Rattus norvegicus Piezo1 (Piezo-type mechanosensitive ion channel component 1) [Q0KL00]

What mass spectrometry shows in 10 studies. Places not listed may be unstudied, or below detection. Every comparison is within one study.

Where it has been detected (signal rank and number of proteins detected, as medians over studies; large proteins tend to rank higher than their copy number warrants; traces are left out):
blood [no. 420 of 1400 (1 study)]
biotube graft [no. 660 of 1600 (1 study)]
glomerulus [no. 2400 of 6200 (1 study)]
cardiac fibroblasts [no. 1900 of 2800 (1 study)]
prostate [no. 2500 of 3900 (1 study)]
kidney tubules [no. 3600 of 5900 (1 study)]
bone marrow mesenchymal stromal cells [no. 4200 of 7300 (1 study)]
primitive heart tube [no. 5000 of 7100 (1 study)]

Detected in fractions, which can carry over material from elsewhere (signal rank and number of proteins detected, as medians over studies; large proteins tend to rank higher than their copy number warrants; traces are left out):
L6 myoblasts, membranes [no. 190 of 6200 (1 study)]

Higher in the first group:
Tbx18 transduction vs GFP transduction — neonatal rat ventricular myocytes in culture — 1.7-fold (n=5)

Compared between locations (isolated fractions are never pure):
tubules vs glomeruli, after ex vivo perifusion — Rattus norvegicus — 6.3-fold lower (n=3)

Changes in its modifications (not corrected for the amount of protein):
S1851 phosphorylation (Q0KL00): hyperosmotic stress vs untreated — differentiated rat L6 myotubes — 3.2-fold higher (n=3)